## Danio rerio igf2bp3 Insulin-like growth factor 2 mRNA-binding protein 3

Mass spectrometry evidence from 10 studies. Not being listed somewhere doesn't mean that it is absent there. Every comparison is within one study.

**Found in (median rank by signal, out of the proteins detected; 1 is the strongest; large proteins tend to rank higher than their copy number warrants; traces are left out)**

embryo; #230 of 3800 (3 studies, 75 to 350)
endothelial cells; #380 of 2000 (1 study)
larval trunk; #900 of 5700 (1 study)
PAC2 cells; #1300 of 6400 (1 study)
liver; #1300 of 5200 (1 study)
larva; #630 of 1100 (2 studies, 590 to 680)
atrium; #2700 of 5300 (1 study)
ventricle; #2800 of 5000 (1 study)

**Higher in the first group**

day 18 (early stationary phase) vs day 7 (mid-exponential phase), in zebrafish PAC2 embryonic cell line cultured cells: 1.6-fold (n=3)